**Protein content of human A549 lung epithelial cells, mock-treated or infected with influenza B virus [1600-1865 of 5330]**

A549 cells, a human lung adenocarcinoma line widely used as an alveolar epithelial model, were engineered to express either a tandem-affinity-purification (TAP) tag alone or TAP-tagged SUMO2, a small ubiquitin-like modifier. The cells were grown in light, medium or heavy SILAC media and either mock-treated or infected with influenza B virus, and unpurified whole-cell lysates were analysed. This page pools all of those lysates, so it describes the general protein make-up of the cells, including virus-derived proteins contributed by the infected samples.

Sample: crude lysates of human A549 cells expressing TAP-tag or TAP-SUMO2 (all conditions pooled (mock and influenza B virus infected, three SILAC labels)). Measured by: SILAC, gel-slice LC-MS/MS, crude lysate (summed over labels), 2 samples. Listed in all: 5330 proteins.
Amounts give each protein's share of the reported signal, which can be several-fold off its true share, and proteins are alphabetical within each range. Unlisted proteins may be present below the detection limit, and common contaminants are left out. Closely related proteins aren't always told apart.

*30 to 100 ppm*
• Alanyl-tRNA editing protein Aarsd1 (AARSD1)
• Lysophosphatidylserine lipase ABHD12 (ABHD12)
• Putative protein-lysine deacylase ABHD14B (ABHD14B)
• Complex I assembly factor ACAD9, mitochondrial (ACAD9)
• Golgi resident protein GCP60 (ACBD3)
• Peroxisomal acyl-coenzyme A oxidase 1 (ACOX1)
• Beta-actin-like protein 2 (ACTBL2)
• Actin-like protein 6A (ACTL6A)
• Alpha-adducin (ADD1)
• Acireductone dioxygenase (ADI1)
• Proteasomal ubiquitin receptor ADRM1 (ADRM1)
• Glycogen debranching enzyme (AGL)
• Protein ELYS (AHCTF1)
• Adenylate kinase isoenzyme 1 (AK1)
• Ankyrin repeat and KH domain-containing protein 1 (ANKHD1)
• Anillin (ANLN)
• Acylamino-acid-releasing enzyme (APEH)
• Brefeldin A-inhibited guanine nucleotide-exchange protein 2 (ARFGEF2)
• Rho guanine nucleotide exchange factor 10 (ARHGEF10)
• ADP-ribosylation factor-like protein 6-interacting protein 1 (ARL6IP1)
• ADP-ribosylation factor-like protein 8B (ARL8B)
• Actin-related protein 2/3 complex subunit 1A (ARPC1A)
• ATPase family AAA domain-containing protein 3A (ATAD3A/ATAD3B)
• Arginyl-tRNA--protein transferase 1 (ATE1)
• V-type proton ATPase subunit C 1 (ATP6V1C1)
• Bromodomain adjacent to zinc finger domain protein 1A (BAZ1A)
• Pre-mRNA-splicing factor SPF27 (BCAS2)
• 3'(2'),5'-bisphosphate nucleotidase 1 (BPNT1)
• TATA-binding protein-associated factor 172 (BTAF1)
• Voltage-dependent N-type calcium channel subunit alpha-1B (CACNA1B)
• Macrophage-capping protein (CAPG)
• Chromobox protein homolog 1 (CBX1)
• Cyclin-dependent kinase 7 (CDK7)
• Cell surface hyaluronidase CEMIP2 (CEMIP2)
• Centromere protein V (CENPV)
• Centrosomal protein of 170 kDa (CEP170)
• Ceramide synthase 2 (CERS2)
• Protein cholesin (CHLSN)
• Rab proteins geranylgeranyltransferase component A 1 (CHM)
• Charged multivesicular body protein 2a (CHMP2A)
• Charged multivesicular body protein 4b (CHMP4B)
• Charged multivesicular body protein 5 (CHMP5)
• Calcineurin B homologous protein 1 (CHP1)
• Anamorsin (CIAPIN1)
• Cold-inducible RNA-binding protein (CIRBP)
• CLIP-associating protein 1 (CLASP1)
• COMM domain-containing protein 9 (COMMD9)
• COP9 signalosome complex subunit 6 (COPS6)
• COP9 signalosome complex subunit 8 (COPS8)
• Oxygen-dependent coproporphyrinogen-III oxidase, mitochondrial (CPOX)
• Cleavage and polyadenylation specificity factor subunit 7 (CPSF7)
• Carnitine O-palmitoyltransferase 1, liver isoform (CPT1A)
• Cleavage stimulation factor subunit 2 (CSTF2)
• Cleavage stimulation factor subunit 3 (CSTF3)
• C-terminal-binding protein 1 (CTBP1)
• RNA polymerase-associated protein CTR9 homolog (CTR9)
• Cullin-2 (CUL2)
• Cullin-4A (CUL4A)
• Lanosterol 14-alpha demethylase (CYP51A1)
• Discoidin, CUB and LCCL domain-containing protein 2 (DCBLD2)
• L-xylulose reductase (DCXR)
• Probable ATP-dependent RNA helicase DDX27 (DDX27)
• DENN domain-containing protein 4C (DENND4C)
• Density-regulated protein (DENR)
• DnaJ homolog subfamily C member 2 (DNAJC2)
• DnaJ homolog subfamily C member 8 (DNAJC8)
• Dedicator of cytokinesis protein 10 (DOCK10)
• Deoxyhypusine hydroxylase (DOHH)
• Dipeptidyl peptidase 9 (DPP9)
• Cytoplasmic dynein 1 light intermediate chain 2 (DYNC1LI2)
• Transcription factor COE2 (EBF2/EBF3/EBF1)
• Endothelial differentiation-related factor 1 (EDF1)
• EH domain-containing protein 4 (EHD4)
• Elongator complex protein 3 (ELP3)
• ER membrane protein complex subunit 2 (EMC2)
• Epsin-1 (EPN1)
• Exocyst complex component 4 (EXOC4)
• Exosome complex component RRP41 (EXOSC4)
• Exosome complex component RRP46 (EXOSC5)
• Exosome complex component MTR3 (EXOSC6)
• Exosome complex component RRP42 (EXOSC7)
• Acyl-CoA 6-desaturase (FADS2)
• Fumarylacetoacetase (FAH)
• Oxaloacetate tautomerase FAHD1, mitochondrial (FAHD1)
• Protein FAM50A (FAM50A)
• Protein FAM98A (FAM98A)
• F-box only protein 22 (FBXO22)
• H/ACA ribonucleoprotein complex subunit 1 (GAR1)
• Glutamine amidotransferase-like class 1 domain-containing protein 3, mitochondrial (GATD3)
• Gem-associated protein 4 (GEMIN4)
• Elongation factor G, mitochondrial (GFM1)
• Gamma-glutamylcyclotransferase (GGCT)
• ARF GTPase-activating protein GIT1 (GIT1)
• Golgi apparatus protein 1 (GLG1)
• Guanine nucleotide-binding protein-like 3 (GNL3)
• Glucosamine-6-phosphate deaminase 2 (GNPDA2)
• Gephyrin (GPHN)
• Protein Aster-A (GRAMD1A)
• Glycogen synthase kinase-3 alpha (GSK3A)
• HEAT repeat-containing protein 5A (HEATR5A)
• Helicase-like transcription factor (HLTF)
• High mobility group protein HMG-I/HMG-Y (HMGA1)
• Heterogeneous nuclear ribonucleoprotein H2 (HNRNPH2)
• Interferon-induced 35 kDa protein (IFI35)
• 2-hydroxyacyl-CoA lyase 2 (ILVBL)
• Importin-11 (IPO11)
• Integrin alpha-6 (ITGA6)
• Integrin beta-5 (ITGB5)
• ER lumen protein-retaining receptor 1 (KDELR1)
• ER lumen protein-retaining receptor 2 (KDELR2)
• Kinase D-interacting substrate of 220 kDa (KIDINS220)
• Kinesin-like protein KIF2A (KIF2A)
• Serine beta-lactamase-like protein LACTB, mitochondrial (LACTB)
• Laminin subunit alpha-5 (LAMA5)
• Lysosome-associated membrane glycoprotein 2 (LAMP2)
• Glutathione S-transferase LANCL1 (LANCL1)
• Protein lin-7 homolog C (LIN7C)
• Leucyl-cystinyl aminopeptidase (LNPEP)
• Acyl-protein thioesterase 2 (LYPLA2)
• Mitotic spindle assembly checkpoint protein MAD2A (MAD2L1)
• Protein mago nashi homolog 2 (MAGOHB)
• tRNA (guanine-N(7)-)-methyltransferase (METTL1)
• Monoglyceride lipase (MGLL)
• Transport and Golgi organization protein 1 homolog (MIA3)
• Mannosyl-oligosaccharide glucosidase (MOGS)
• Mannose-P-dolichol utilization defect 1 protein (MPDU1)
• Double-strand break repair protein MRE11 (MRE11)
• Large ribosomal subunit protein uL1m (MRPL1)
• Large ribosomal subunit protein uL13m (MRPL13)
• Large ribosomal subunit protein uL24m (MRPL24)
• Large ribosomal subunit protein mL39 (MRPL39)
• Large ribosomal subunit protein uL4m (MRPL4)
• Large ribosomal subunit protein mL44 (MRPL44)
• Small ribosomal subunit protein uS2m (MRPS2)
• Small ribosomal subunit protein mS22 (MRPS22)
• Small ribosomal subunit protein mS23 (MRPS23)
• MYG1 exonuclease (MYG1)
• Unconventional myosin-VI (MYO6)
• NADH dehydrogenase [ubiquinone] 1 beta subcomplex subunit 9 (NDUFB9)
• NADH dehydrogenase [ubiquinone] flavoprotein 2, mitochondrial (NDUFV2)
• Nectin-2 (NECTIN2)
• NHL repeat-containing protein 2 (NHLRC2)
• Nucleolar complex protein 3 homolog (NOC3L)
• GTPase NRas (NRAS)
• 5'(3')-deoxyribonucleotidase, cytosolic type (NT5C)
• 5'-nucleotidase domain-containing protein 1 (NT5DC1)
• Cancer-related nucleoside-triphosphatase (NTPCR)
• Nucleobindin-2 (NUCB2)
• Nuclear pore glycoprotein p62 (NUP62)
• Nuclear pore complex protein Nup85 (NUP85)
• OCIA domain-containing protein 1 (OCIAD1)
• Poly(A) polymerase alpha (PAPOLA)
• Bifunctional 3'-phosphoadenosine 5'-phosphosulfate synthase 1 (PAPSS1)
• Poly(A)-specific ribonuclease PARN (PARN)
• Protein mono-ADP-ribosyltransferase PARP14 (PARP14)
• Alpha-parvin (PARVA)
• Lymphokine-activated killer T-cell-originated protein kinase (PBK)
• PEST proteolytic signal-containing nuclear protein (PCNP)
• Programmed cell death protein 10 (PDCD10)
• 2',5'-phosphodiesterase 12 (PDE12)
• 1-phosphatidylinositol 4,5-bisphosphate phosphodiesterase beta-3 (PLCB3)
• Mitochondrial-processing peptidase subunit alpha (PMPCA)
• Mitochondrial-processing peptidase subunit beta (PMPCB)
• GDP-fucose protein O-fucosyltransferase 1 (POFUT1)
• DNA polymerase alpha catalytic subunit (POLA1)
• DNA polymerase delta subunit 2 (POLD2)
• DNA-directed RNA polymerases I, II, and III subunit RPABC1 (POLR2E)
• POTE ankyrin domain family member E (POTEE)
• Peptidyl-prolyl cis-trans isomerase D (PPID)
• Protein phosphatase 1 regulatory subunit 14B (PPP1R14B)
• Protein phosphatase 1 regulatory subunit 7 (PPP1R7)
• Serine/threonine-protein phosphatase 2A 56 kDa regulatory subunit delta isoform (PPP2R5D)
• Protein phosphatase 3 catalytic subunit alpha (PPP3CA)
• Serine/threonine-protein phosphatase 4 catalytic subunit (PPP4C)
• Serine/threonine-protein phosphatase 4 regulatory subunit 3A (PPP4R3A)
• Serine/threonine-protein phosphatase 6 regulatory subunit 1 (PPP6R1)
• 5'-AMP-activated protein kinase subunit gamma-1 (PRKAG1)
• Protein arginine N-methyltransferase 3 (PRMT3)
• U4/U6 small nuclear ribonucleoprotein Prp3 (PRPF3)
• Ribose-phosphate pyrophosphokinase 2 (PRPS2)
• Phosphoribosyl pyrophosphate synthase-associated protein 1 (PRPSAP1)
• Phosphoribosyl pyrophosphate synthase-associated protein 2 (PRPSAP2)
• Phosphoserine phosphatase (PSPH)
• Serine/threonine-protein phosphatase 2A activator (PTPA)
• Tyrosine-protein phosphatase non-receptor type 1 (PTPN1)
• Tyrosine-protein phosphatase non-receptor type 23 (PTPN23)
• Pumilio homolog 3 (PUM3)
• Pyrroline-5-carboxylate reductase 1, mitochondrial (PYCR1)
• Ras-related protein Rab-1A (RAB1A)
• Ras-related protein Rab-32 (RAB32)
• Ras-related protein Rab-34 (RAB34)
• Rab3 GTPase-activating protein non-catalytic subunit (RAB3GAP2)
• Ras-related protein Rab-8A (RAB8A)
• Ribonucleoprotein PTB-binding 1 (RAVER1)
• RNA-binding protein 15 (RBM15)
• Replication factor C subunit 5 (RFC5)
• GTP-binding protein Rheb (RHEB)
• Replication protein A 32 kDa subunit (RPA2)
• U3 small nucleolar RNA-interacting protein 2 (RRP9)
• Reticulon-3 (RTN3)
• Sorting and assembly machinery component 50 homolog (SAMM50)
• Small COPII coat GTPase SAR1B (SAR1B)
• U4/U6.U5 tri-snRNP-associated protein 1 (SART1)
• Saccharopine dehydrogenase-like oxidoreductase (SCCPDH)
• Syntenin-1 (SDCBP)
• Signal peptidase complex catalytic subunit SEC11A (SEC11A)
• Protein transport protein Sec23B (SEC23B)
• Protein transport protein Sec24A (SEC24A)
• Protein transport protein Sec24B (SEC24B)
• Translocation protein SEC63 homolog (SEC63)
• Splicing factor 3A subunit 2 (SF3A2)
• Sideroflexin-3 (SFXN3)
• SWI/SNF-related matrix-associated actin-dependent regulator of chromatin subfamily A member 2 (SMARCA2)
• SWI/SNF complex subunit SMARCC1 (SMARCC1)
• U5 small nuclear ribonucleoprotein 40 kDa protein (SNRNP40)
• Small nuclear ribonucleoprotein Sm D2 (SNRPD2)
• Small nuclear ribonucleoprotein Sm D3 (SNRPD3)
• Sorting nexin-17 (SNX17)
• SRSF protein kinase 1 (SRPK1)
• Single-stranded DNA-binding protein, mitochondrial (SSBP1)
• Stromal interaction molecule 1 (STIM1)
• Serine/threonine-protein kinase 24 (STK24)
• Dolichyl-diphosphooligosaccharide--protein glycosyltransferase subunit STT3A (STT3A)
• E3 ubiquitin-protein ligase CHIP (STUB1)
• Succinate--CoA ligase [ADP-forming] subunit beta, mitochondrial (SUCLA2)
• Inactive C-alpha-formylglycine-generating enzyme 2 (SUMF2)
• Small ubiquitin-related modifier 1 (SUMO1)
• Surfeit locus protein 4 (SURF4)
• Nesprin-2 (SYNE2)
• Synaptopodin (SYNPO)
• TATA-binding protein-associated factor 2N (TAF15)
• Deoxyribonuclease TATDN1 (TATDN1)
• Telomere length regulation protein TEL2 homolog (TELO2)
• Telomeric repeat-binding factor 2 (TERF2)
• Transcription factor A, mitochondrial (TFAM)
• Transforming growth factor-beta-induced protein ig-h3 (TGFBI)
• Protein THEM6 (THEM6)
• Transmembrane emp24 domain-containing protein 7 (TMED7/TICAM2)
• Transmembrane protein 205 (TMEM205)
• Transmembrane protein 33 (TMEM33)
• Tumor necrosis factor alpha-induced protein 2 (TNFAIP2)
• Tripeptidyl-peptidase 1 (TPP1)
• tRNA methyltransferase 10 homolog C (TRMT10C)
• tRNA (adenine(58)-N(1))-methyltransferase catalytic subunit TRMT61A (TRMT61A)
• Tubulin--tyrosine ligase-like protein 12 (TTLL12)
• Alpha-taxilin (TXLNA)
• Thioredoxin domain-containing protein 12 (TXNDC12)
• Ubiquitin-associated protein 2 (UBAP2)
• Ubiquitin-conjugating enzyme E2 S (UBE2S)
• Ubiquitin carboxyl-terminal hydrolase isozyme L5 (UCHL5)
• Uridine-cytidine kinase 2 (UCK2)
• Unhealthy ribosome biogenesis protein 2 homolog (URB2)
• Ubiquitin carboxyl-terminal hydrolase 24 (USP24)
• Ubiquitin carboxyl-terminal hydrolase 47 (USP47)
• Ubiquitin carboxyl-terminal hydrolase 8 (USP8)
• U3 small nucleolar RNA-associated protein 14 homolog A (UTP14A)
• Protein virilizer homolog (VIRMA)
• Vacuolar protein sorting-associated protein VTA1 homolog (VTA1)
• WASH complex subunit 2C (WASHC2C)
• WD repeat-containing protein 3 (WDR3)
• WD repeat-containing protein 75 (WDR75)
• Methylosome protein WDR77 (WDR77)
• YTH domain-containing family protein 3 (YTHDF3/YTHDF1)
• Zinc finger CCCH domain-containing protein 15 (ZC3H15)
• Zinc finger protein 638 (ZNF638)
• Centromere/kinetochore protein zw10 homolog (ZW10)